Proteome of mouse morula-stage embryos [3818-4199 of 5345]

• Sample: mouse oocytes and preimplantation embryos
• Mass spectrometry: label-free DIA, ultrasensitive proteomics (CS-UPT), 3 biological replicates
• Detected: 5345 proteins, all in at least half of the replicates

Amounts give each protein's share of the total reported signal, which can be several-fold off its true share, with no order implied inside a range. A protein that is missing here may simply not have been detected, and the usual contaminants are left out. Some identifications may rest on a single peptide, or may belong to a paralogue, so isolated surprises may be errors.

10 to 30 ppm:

| symbol | name |
| --- | --- |
| Aars2 | Alanine--tRNA ligase, mitochondrial |
| Abhd4 | (Lyso)-N-acylphosphatidylethanolamine lipase |
| Abhd5 | 1-acylglycerol-3-phosphate O-acyltransferase ABHD5 |
| Abhd6 | Monoacylglycerol lipase ABHD6 |
| Acacb | Acetyl-CoA carboxylase 2 |
| Acox1 | Peroxisomal acyl-coenzyme A oxidase 1 |
| Acsl3 | Fatty acid CoA ligase Acsl3 |
| Actr10 | Actin-related protein 10 |
| Actr8 | Actin-related protein 8 |
| Aen | Apoptosis-enhancing nuclease |
| Anapc1 | Anaphase-promoting complex subunit 1 |
| Ankmy2 | Ankyrin repeat and MYND domain-containing protein 2 |
| Anks1a | Ankyrin repeat and SAM domain-containing protein 1A |
| Ankzf1 | tRNA endonuclease ANKZF1 |
| Ano6 | Anoctamin-6 |
| Arfgef2 | Brefeldin A-inhibited guanine nucleotide-exchange protein 2 |
| Arfip2 | Arfaptin-2 |
| Arid1a | AT-rich interactive domain-containing protein 1A |
| Arl1 | ADP-ribosylation factor-like protein 1 |
| Arnt | Aryl hydrocarbon receptor nuclear translocator |
| Ascc2 | Activating signal cointegrator 1 complex subunit 2 |
| Asph | Aspartyl/asparaginyl beta-hydroxylase |
| Ass1 | Argininosuccinate synthase |
| Atg101 | Autophagy-related protein 101 |
| Atp13a1 | Endoplasmic reticulum transmembrane helix translocase |
| Atp9a | Probable phospholipid-transporting ATPase IIA |
| Aurkb | Aurora kinase B |
| Axl | Tyrosine-protein kinase receptor UFO |
| Bacc1 | BPTF-associated chromatin complex component 1 |
| Bag5 | BAG family molecular chaperone regulator 5 |
| Banf1 | Barrier-to-autointegration factor |
| Blvrb | Flavin reductase (NADPH) |
| Bmp15 | Bone morphogenetic protein 15 |
| Brap | BRCA1-associated protein |
| Brcc3 | Lys-63-specific deubiquitinase BRCC36 |
| Brd3 | Bromodomain-containing protein 3 |
| Bst2 | Bone marrow stromal antigen 2 |
| Btbd10 | BTB/POZ domain-containing protein 10 |
| Calu | Calumenin |
| Camkmt | Calmodulin-lysine N-methyltransferase |
| Cbx5 | Chromobox protein homolog 5 |
| Ccnh | Cyclin-H |
| Cd82 | CD82 antigen |
| Cdc40 | Pre-mRNA-processing factor 17 |
| Cdk16 | Cyclin-dependent kinase 16 |
| Cdk4 | Cyclin-dependent kinase 4 |
| Cdk7 | Cyclin-dependent kinase 7 |
| Cdk9 | Cyclin-dependent kinase 9 |
| Cds1 | Phosphatidate cytidylyltransferase 1 |
| Cds2 | Phosphatidate cytidylyltransferase 2 |
| Cenph | Centromere protein H |
| Cgas | Cyclic GMP-AMP synthase |
| Chd7 | Chromodomain-helicase-DNA-binding protein 7 |
| Chmp3 | Charged multivesicular body protein 3 |
| Chmp4c | Charged multivesicular body protein 4c |
| Chrac1 | Chromatin accessibility complex protein 1 |
| Clcn7 | H(+)/Cl(-) exchange transporter 7 |
| Clip1 | CAP-Gly domain-containing linker protein 1 |
| Clvs2 | Clavesin-2 |
| Cnot7 | CCR4-NOT transcription complex subunit 7 |
| Col4a2 | Collagen alpha-2(IV) chain |
| Colgalt1 | Procollagen galactosyltransferase 1 |
| Commd3 | COMM domain-containing protein 3 |
| Coq4 | Ubiquinone biosynthesis protein COQ4 homolog, mitochondrial |
| Coq5 | 2-methoxy-6-polyprenyl-1,4-benzoquinol methylase, mitochondrial |
| Cotl1 | Coactosin-like protein |
| Cox16 | Cytochrome c oxidase assembly protein COX16 homolog, mitochondrial |
| Cox17 | Cytochrome c oxidase copper chaperone |
| Cox18 | Cytochrome c oxidase assembly protein COX18, mitochondrial |
| Cpeb2 | Cytoplasmic polyadenylation element-binding protein 2 |
| Creb1 | Cyclic AMP-responsive element-binding protein 1 |
| Crlf3 | Cytokine receptor-like factor 3 |
| Crls1 | Cardiolipin synthase (CMP-forming) |
| Csnk1g1 | Casein kinase I isoform gamma-1 |
| Csrp2 | Cysteine and glycine-rich protein 2 |
| Cst3 | Cystatin-C |
| Cstf2t | Cleavage stimulation factor subunit 2 tau variant |
| Ctcf | Transcriptional repressor CTCF |
| Ctsb | Cathepsin B |
| Cyb561d2 | Transmembrane reductase CYB561D2 |
| Daam1 | Disheveled-associated activator of morphogenesis 1 |
| Dab2 | Disabled homolog 2 |
| Dazap1 | DAZ-associated protein 1 |
| Dcaf7 | DDB1- and CUL4-associated factor 7 |
| Dck | Deoxycytidine kinase |
| Ddx10 | Probable ATP-dependent RNA helicase DDX10 |
| Ddx41 | Probable ATP-dependent RNA helicase DDX41 |
| Dhx8 | ATP-dependent RNA helicase DHX8 |
| Dido1 | Death-inducer obliterator 1 |
| Dipk2a | Divergent protein kinase domain 2A |
| Dnaaf10 | Dynein axonemal assembly factor 10 |
| Dnajb3 | DnaJ homolog subfamily B member 3 |
| Dph2 | 2-(3-amino-3-carboxypropyl)histidine synthase subunit 2 |
| Dr1 | Protein Dr1 |
| Drap1 | Dr1-associated corepressor |
| Dusp12 | Dual specificity protein phosphatase 12 |
| Dvl2 | Segment polarity protein dishevelled homolog DVL-2 |
| Dym | Dymeclin |
| Dync1li2 | Cytoplasmic dynein 1 light intermediate chain 2 |
| Ears2 | Nondiscriminating glutamyl-tRNA synthetase EARS2, mitochondrial |
| Ech1 | Delta(3,5)-Delta(2,4)-dienoyl-CoA isomerase, mitochondrial |
| Ect2 | Protein ECT2 |
| Eif1ad | Probable RNA-binding protein EIF1AD |
| Eif4e2 | Eukaryotic translation initiation factor 4E type 2 |
| Elmo1 | Engulfment and cell motility protein 1 |
| Elp2 | Elongator complex protein 2 |
| Elp3 | Elongator complex protein 3 |
| Enoph1 | Enolase-phosphatase E1 |
| Enpp3 | Ectonucleotide pyrophosphatase/phosphodiesterase family member 3 |
| Entpd6 | Ectonucleoside triphosphate diphosphohydrolase 6 |
| Epb41 | Protein 4.1 |
| Epcam | Epithelial cell adhesion molecule |
| Ercc3 | General transcription and DNA repair factor IIH helicase/translocase subunit XPB |
| Ercc6l | DNA excision repair protein ERCC-6-like |
| Ero1a | ERO1-like protein alpha |
| Esrrb | Steroid hormone receptor ERR2 |
| Ess2 | Splicing factor ESS-2 homolog |
| Exosc1 | Exosome complex component CSL4 |
| Fabp3 | Fatty acid-binding protein, heart |
| Fadd | FAS-associated death domain protein |
| Fam118a | Protein FAM118A |
| Fam241b | Protein FAM241B |
| Farp1 | FERM, ARHGEF and pleckstrin domain-containing protein 1 |
| Fastkd5 | FAST kinase domain-containing protein 5, mitochondrial |
| Fbxo45 | F-box/SPRY domain-containing protein 1 |
| Fdx1 | Adrenodoxin, mitochondrial |
| Fem1b | Protein fem-1 homolog B |
| Fiz1 | Flt3-interacting zinc finger protein 1 |
| Fkbp11 | Peptidyl-prolyl cis-trans isomerase FKBP11 |
| Fkbp15 | FK506-binding protein 15 |
| Fsaf1 | 40S small subunit processome assembly factor 1 |
| Gdpgp1 | GDP-D-glucose phosphorylase 1 |
| Gemin7 | Gem-associated protein 7 |
| Gga1 | ADP-ribosylation factor-binding protein GGA1 |
| Gnb1 | Guanine nucleotide-binding protein G(I)/G(S)/G(T) subunit beta-1 |
| Gns | N-acetylglucosamine-6-sulfatase |
| Golph3 | Golgi phosphoprotein 3 |
| Gpat2 | Glycerol-3-phosphate acyltransferase 2, mitochondrial |
| Gprc5a | Retinoic acid-induced protein 3 |
| Gtf2b | Transcription initiation factor IIB |
| Gtf2e2 | General transcription factor IIE subunit 2 |
| Gtf3c5 | General transcription factor 3C polypeptide 5 |
| H2ax | Histone H2AX |
| Hbs1l | HBS1-like protein |
| Helq | Helicase POLQ-like |
| Hmox2 | Heme oxygenase 2 |
| Hsf2 | Heat shock factor protein 2 |
| Hsf2bp | Heat shock factor 2-binding protein |
| Hyi | Putative hydroxypyruvate isomerase |
| Icmt | Protein-S-isoprenylcysteine O-methyltransferase |
| Idh2 | Isocitrate dehydrogenase [NADP], mitochondrial |
| Ifrd1 | Interferon-related developmental regulator 1 |
| Ilk | Scaffold protein ILK |
| Ints1 | Integrator complex subunit 1 |
| Ints7 | Integrator complex subunit 7 |
| Ipo11 | Importin-11 |
| Isoc2a | Isochorismatase domain-containing protein 2A |
| Itpr2 | Inositol 1,4,5-trisphosphate-gated calcium channel ITPR2 |
| Kat7 | Histone acetyltransferase KAT7 |
| Kdm5b | Lysine-specific demethylase 5B |
| Kif13a | Kinesin-like protein KIF13A |
| Kin | DNA/RNA-binding protein KIN17 |
| Klhl18 | Kelch-like protein 18 |
| Krt18 | Keratin, type I cytoskeletal 18 |
| Kti12 | Protein KTI12 homolog |
| L1td1 | LINE-1 type transposase domain-containing protein 1 |
| Lamb1 | Laminin subunit beta-1 |
| Ldlr | Low-density lipoprotein receptor |
| Lemd2 | LEM domain-containing protein 2 |
| Lima1 | LIM domain and actin-binding protein 1 |
| Lin28a | Protein lin-28 homolog A |
| Lipt1 | Lipoyl amidotransferase LIPT1, mitochondrial |
| Lman2l | VIP36-like protein |
| Lrch4 | Leucine-rich repeat and calponin homology domain-containing protein 4 |
| Lss | Lanosterol synthase |
| Ltbp1 | Latent-transforming growth factor beta-binding protein 1 |
| Luzp1 | Leucine zipper protein 1 |
| Lzts1 | Leucine zipper putative tumor suppressor 1 |
| Macrod1 | ADP-ribose glycohydrolase MACROD1 |
| Marchf7 | E3 ubiquitin-protein ligase MARCHF7 |
| Max | Protein max |
| Mcm3ap | Germinal-center associated nuclear protein |
| Mcrip2 | MAPK regulated corepressor interacting protein 2 |
| Meaf6 | Chromatin modification-related protein MEAF6 |
| Med1 | Mediator of RNA polymerase II transcription subunit 1 |
| Med25 | Mediator of RNA polymerase II transcription subunit 25 |
| Med30 | Mediator of RNA polymerase II transcription subunit 30 |
| Melk | Maternal embryonic leucine zipper kinase |
| Mettl16 | RNA N(6)-adenosine-methyltransferase METTL16 |
| Mmaa | Methylmalonic aciduria type A homolog, mitochondrial |
| Mov10 | Putative helicase MOV-10 |
| Mpdu1 | Mannose-P-dolichol utilization defect 1 protein |
| Mphosph6 | M-phase phosphoprotein 6 |
| Mpp7 | MAGUK p55 subfamily member 7 |
| Mrfap1 | MORF4 family-associated protein 1 |
| Mrpl13 | Large ribosomal subunit protein uL13m |
| Mrpl18 | Large ribosomal subunit protein uL18m |
| Mrpl19 | Large ribosomal subunit protein bL19m |
| Mrpl2 | Large ribosomal subunit protein uL2m |
| Mrpl24 | Large ribosomal subunit protein uL24m |
| Mrpl33 | Large ribosomal subunit protein bL33m |
| Mrpl50 | Large ribosomal subunit protein mL50 |
| Mrpl9 | Large ribosomal subunit protein bL9m |
| Mrps26 | Small ribosomal subunit protein mS26 |
| Mrps27 | Small ribosomal subunit protein mS27 |
| Msto1 | Protein misato homolog 1 |
| Mto1 | 5-taurinomethyluridine-[tRNA] synthase subunit MTO1, mitochondrial |
| Mtss1 | Protein MTSS 1 |
| Myadm | Myeloid-associated differentiation marker |
| Myorg | Myogenesis-regulating glycosidase |
| Ndfip1 | NEDD4 family-interacting protein 1 |
| Nedd1 | Protein NEDD1 |
| Nip7 | 60S ribosome subunit biogenesis protein NIP7 homolog |
| Nkiras2 | NF-kappa-B inhibitor-interacting Ras-like protein 2 |
| Noc3l | Nucleolar complex protein 3 homolog |
| Npc2 | NPC intracellular cholesterol transporter 2 |
| Nr2c2ap | Nuclear receptor 2C2-associated protein |
| Nr5a2 | Nuclear receptor subfamily 5 group A member 2 |
| Nsd1 | Histone-lysine N-methyltransferase, H3 lysine-36 specific |
| Nsrp1 | Nuclear speckle splicing regulatory protein 1 |
| Ntpcr | Cancer-related nucleoside-triphosphatase homolog |
| Nup37 | Nucleoporin Nup37 |
| Nusap1 | Nucleolar and spindle-associated protein 1 |
| Ogfod3 | 2-oxoglutarate and iron-dependent oxygenase domain-containing protein 3 |
| Olah | S-acyl fatty acid synthase thioesterase, medium chain |
| Orc1 | Origin recognition complex subunit 1 |
| Orc2 | Origin recognition complex subunit 2 |
| Os9 | Protein OS-9 |
| Osbpl9 | Oxysterol-binding protein-related protein 9 |
| Otud5 | OTU domain-containing protein 5 |
| P01864 | Ig gamma-2A chain C region secreted form |
| P4ha2 | Prolyl 4-hydroxylase subunit alpha-2 |
| Pacs2 | Phosphofurin acidic cluster sorting protein 2 |
| Palm3 | Paralemmin-3 |
| Papola | Poly(A) polymerase alpha |
| Papss1 | Bifunctional 3'-phosphoadenosine 5'-phosphosulfate synthase 1 |
| Pard6b | Partitioning defective 6 homolog beta |
| Parg | Poly(ADP-ribose) glycohydrolase |
| Pbld2 | Phenazine biosynthesis-like domain-containing protein 2 |
| Pcyox1l | Prenylcysteine oxidase 1-like |
| Pdcl | Phosducin-like protein |
| Pdlim7 | PDZ and LIM domain protein 7 |
| Pds5b | Sister chromatid cohesion protein PDS5 homolog B |
| Pet117 | Protein PET117 homolog, mitochondrial |
| Pgbd5 | PiggyBac transposable element-derived protein 5 |
| Phf23 | PHD finger protein 23 |
| Phlpp2 | PH domain leucine-rich repeat-containing protein phosphatase 2 |
| Phykpl | 5-phosphohydroxy-L-lysine phospho-lyase |
| Pigk | GPI-anchor transamidase |
| Pik3cb | Phosphatidylinositol 4,5-bisphosphate 3-kinase catalytic subunit beta isoform |
| Pinx1 | PIN2/TERF1-interacting telomerase inhibitor 1 |
| Pip5k1a | Phosphatidylinositol 4-phosphate 5-kinase type-1 alpha |
| Plbd1 | Phospholipase B-like 1 |
| Plekha3 | Pleckstrin homology domain-containing family A member 3 |
| Plekhg3 | Pleckstrin homology domain-containing family G member 3 |
| Pofut2 | GDP-fucose protein O-fucosyltransferase 2 |
| Pold3 | DNA polymerase delta subunit 3 |
| Pphln1 | Periphilin-1 |
| Ppp1r11 | E3 ubiquitin-protein ligase PPP1R11 |
| Prmt7 | Protein arginine N-methyltransferase 7 |
| Prp4k | Serine/threonine-protein kinase PRP4 homolog |
| Prpf18 | Pre-mRNA-splicing factor 18 |
| Prr5l | Proline-rich protein 5-like |
| Prss35 | Inactive serine protease 35 |
| Prxl2b | Prostamide/prostaglandin F synthase |
| Psen1 | Presenilin-1 |
| Pusl1 | tRNA pseudouridine synthase-like 1 |
| Pygl | Glycogen phosphorylase, liver form |
| Q3U6N9 | UPF0488 protein C8orf33 homolog |
| Q8VE95 | UPF0598 protein C8orf82 homolog |
| Q9CRC3 | UPF0235 protein C15orf40 homolog |
| Rabgef1 | Rab5 GDP/GTP exchange factor |
| Rad50 | DNA repair protein RAD50 |
| Rad51 | DNA repair protein RAD51 homolog 1 |
| Rbbp5 | Retinoblastoma-binding protein 5 |
| Rbks | Ribokinase |
| Rbm34 | RNA-binding protein 34 |
| Rbm45 | RNA-binding protein 45 |
| Rbm5 | RNA-binding protein 5 |
| Rbpj | Recombining binding protein suppressor of hairless |
| Rbpms | RNA-binding protein with multiple splicing |
| Rbsn | Rabenosyn-5 |
| Reep1 | Receptor expression-enhancing protein 1 |
| Reep4 | Receptor expression-enhancing protein 4 |
| Retreg3 | Reticulophagy regulator 3 |
| Rflnb | Refilin-B |
| Rhbdd1 | Rhomboid-related protein 4 |
| Rhbdf2 | Inactive rhomboid protein 2 |
| Rhob | Rho-related GTP-binding protein RhoB |
| Rnaseh2b | Ribonuclease H2 subunit B |
| Rnf214 | RING finger protein 214 |
| Rnls | Renalase |
| Rprd1a | Regulation of nuclear pre-mRNA domain-containing protein 1A |
| Rps6kb1 | Ribosomal protein S6 kinase beta-1 |
| Rrp1b | Ribosomal RNA processing protein 1 homolog B |
| Rsrc2 | Arginine/serine-rich coiled-coil protein 2 |
| Rsu1 | Ras suppressor protein 1 |
| Rtn3 | Reticulon-3 |
| Sacs | Sacsin |
| Scamp1 | Secretory carrier-associated membrane protein 1 |
| Sdf2 | Stromal cell-derived factor 2 |
| Sdhaf2 | Succinate dehydrogenase assembly factor 2, mitochondrial |
| Sdhc | Succinate dehydrogenase cytochrome b560 subunit, mitochondrial |
| Sdhd | Succinate dehydrogenase [ubiquinone] cytochrome b small subunit, mitochondrial |
| Sec61g | Protein transport protein Sec61 subunit gamma |
| Setd3 | Actin-histidine N-methyltransferase |
| Siah2 | E3 ubiquitin-protein ligase SIAH2 |
| Sirt6 | NAD-dependent protein deacylase sirtuin-6 |
| Slc27a4 | Long-chain fatty acid transport protein 4 |
| Slc34a2 | Sodium-dependent phosphate transport protein 2B |
| Slc35b3 | Adenosine 3'-phospho 5'-phosphosulfate transporter 2 |
| Slc44a1 | Choline transporter-like protein 1 |
| Slc4a7 | Sodium bicarbonate cotransporter 3 |
| Slc7a6 | Y+L amino acid transporter 2 |
| Smad3 | Mothers against decapentaplegic homolog 3 |
| Smpdl3b | Acid sphingomyelinase-like phosphodiesterase 3b |
| Snapin | SNARE-associated protein Snapin |
| Snrpc | U1 small nuclear ribonucleoprotein C |
| Snrpf | Small nuclear ribonucleoprotein F |
| Snx30 | Sorting nexin-30 |
| Sorbs2 | Sorbin and SH3 domain-containing protein 2 |
| Spats2 | Spermatogenesis-associated serine-rich protein 2 |
| Spc24 | Kinetochore protein Spc24 |
| Spindoc | Spindlin interactor and repressor of chromatin-binding protein |
| Spint2 | Kunitz-type protease inhibitor 2 |
| Sptlc1 | Serine palmitoyltransferase 1 |
| Ssr3 | Translocon-associated protein subunit gamma |
| Stard7 | StAR-related lipid transfer protein 7, mitochondrial |
| Stim1 | Stromal interaction molecule 1 |
| Stn1 | CST complex subunit STN1 |
| Stx4 | Syntaxin-4 |
| Stxbp3 | Syntaxin-binding protein 3 |
| Styk1 | Tyrosine-protein kinase STYK1 |
| Surf2 | Surfeit locus protein 2 |
| Swap70 | Switch-associated protein 70 |
| Tada3 | Transcriptional adapter 3 |
| Tbc1d10b | TBC1 domain family member 10B |
| Tbc1d13 | TBC1 domain family member 13 |
| Tcn2 | Transcobalamin-2 |
| Tdp2 | Tyrosyl-DNA phosphodiesterase 2 |
| Tdpoz5 | TD and POZ domain-containing protein 5 |
| Tdrd7 | Tudor domain-containing protein 7 |
| Tent4b | Terminal nucleotidyltransferase 4B |
| Tfe3 | Transcription factor E3 |
| Timm17b | Mitochondrial import inner membrane translocase subunit Tim17-B |
| Tjp2 | Tight junction protein 2 |
| Tle3 | Transducin-like enhancer protein 3 |
| Tmed2 | Transmembrane emp24 domain-containing protein 2 |
| Tmem165 | Putative divalent cation/proton antiporter TMEM165 |
| Tmem258 | Dolichyl-diphosphooligosaccharide--protein glycosyltransferase subunit TMEM258 |
| Tmub1 | Transmembrane and ubiquitin-like domain-containing protein 1 |
| Tp53bp1 | TP53-binding protein 1 |
| Tp53rkb | EKC/KEOPS complex subunit Tp53rkb |
| Trim24 | Transcription intermediary factor 1-alpha |
| Trmt10c | tRNA methyltransferase 10 homolog C |
| Trmt6 | tRNA (adenine(58)-N(1))-methyltransferase non-catalytic subunit TRM6 |
| Trmt61a | tRNA (adenine(58)-N(1))-methyltransferase catalytic subunit TRMT61A |
| Trpc4ap | Short transient receptor potential channel 4-associated protein |
| Tsc22d4 | TSC22 domain family protein 4 |
| Ttc19 | Tetratricopeptide repeat protein 19, mitochondrial |
| Ttpal | Alpha-tocopherol transfer protein-like |
| Tusc2 | Tumor suppressor candidate 2 |
| Uba5 | Ubiquitin-like modifier-activating enzyme 5 |
| Ube2j1 | Ubiquitin-conjugating enzyme E2 J1 |
| Ube4a | Ubiquitin conjugation factor E4 A |
| Vnn1 | Pantetheinase |
| Vps25 | Vacuolar protein-sorting-associated protein 25 |
| Vrk3 | Serine/threonine-protein kinase VRK3 |
| Wapl | Wings apart-like protein homolog |
| Wdr12 | Ribosome biogenesis protein WDR12 |
| Wdr20 | WD repeat-containing protein 20 |
| Wdr44 | WD repeat-containing protein 44 |
| Wdsub1 | WD repeat, SAM and U-box domain-containing protein 1 |
| Wfs1 | Wolframin |
| Xpot | Exportin-T |
| Zbtb7b | Zinc finger and BTB domain-containing protein 7B |
| Zdhhc20 | Palmitoyltransferase ZDHHC20 |
| Zmat2 | Zinc finger matrin-type protein 2 |
| Zmym3 | Zinc finger MYM-type protein 3 |
| Znf106 | Zinc finger protein 106 |
| Znf451 | E3 SUMO-protein ligase ZNF451 |
| Znf568 | Zinc finger protein 568 |